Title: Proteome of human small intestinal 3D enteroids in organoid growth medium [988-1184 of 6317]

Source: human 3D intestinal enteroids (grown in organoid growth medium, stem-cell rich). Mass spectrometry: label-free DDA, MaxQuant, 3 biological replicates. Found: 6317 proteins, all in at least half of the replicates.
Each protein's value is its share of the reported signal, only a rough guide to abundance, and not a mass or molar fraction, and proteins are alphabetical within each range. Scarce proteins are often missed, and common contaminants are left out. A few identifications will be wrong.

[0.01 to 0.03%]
ABHD14B
ACBD3
ACIN1
ACOT7
ACOT9
ADAR
ADD1
ADD3
ADIRF
AFDN
AFG3L2
AHSA1
AIMP1
AK4
AKR1B1
ALDH4A1
ANP32B
AP2A2
ARF6
ARHGAP1
ARL1
ARL6IP5
ARL8B
ARPC3
ASS1
ATL3
ATP5ME
ATP6V1B2
BAX
BCLAF1
BID
BTF3
CACYBP
CAPN5
CARS1
CDC37
CDC42BPB
CEMIP2
CGN
CKAP4
CKAP5
CLTA
CNN2
CNP
COPS2
COPS4
COPZ1
COTL1
COX5B
CPOX
CRYBG1
CSRP1
CTBP1
DAD1
DCXR
DECR1
DHCR7
DIABLO
DNAJB11
ECPAS
EEA1
EHD1
EIF3I
EIF4B
EIF4E
EIF4G2
EIF6
EML2
ERH
FAM83H
FMC1/LUC7L2
FXR1
G3BP2
GET3
GLB1
GNA11
GNAS
GPAA1
GPX1
GRHPR
HDHD3
HDHD5
HIBADH
HLA-B
HSD17B11
IDH3B
IGF2BP2
ITGA2
LAMB3
LAMP1
LIN7C
LPP
LRRC47
LY75
MANF
MAP1S
MAPK1
MAPK3
MARCKSL1
MAT2A
MTAP
MTDH
MVD
MYBBP1A
MYDGF
MYO1B
NAA15
NAT10
NDUFA13
NDUFS3
NMT1
NPC2
NT5DC1
NUP155
NUP205
NUP210
NUP93
NUTF2
OSBP
OTUB1
OXSR1
P4HA2
PAFAH1B2
PAK2
PALD1
PCBD1
PDAP1
PDCD6
PDLIM4
PFKM
PGAM5
PITRM1
PLOD1
PLS3
PLXNA1
PLXNB2
PNPO
PPP1CA
PPP1R7
PSMB2
PSMD5
PSMD8
PTGFRN
PTK7
PTMA
RAB5B
RAB5C
RAD50
RALY
RANGAP1
ROCK2
RPA1
RPL35A
RPL36AL/RPL36A
RPL38
RRP12
SAMM50
SARG
SEC13
SEC23B
SEC24C
SEC63
SMC1A
SMC3
SNRPA
SNRPA1
SNRPB/SNRPN
SNRPE
SNU13
SPTLC2
SRRT
SSBP1
STAG2
STIM1
STT3B
SULT1A4/SULT1A3
TBCD
THRAP3
TJP1
TM9SF2
TMEM205
TMEM43
TNKS1BP1
TPP2
TPT1
TRA2B
TTC13
TUBA1A/TUBA3D/TUBA3C
TWF1
TXNDC12
TXNDC17
UBA2
UBE2V1
UGT1A6
UPF1
VPS26A
WARS1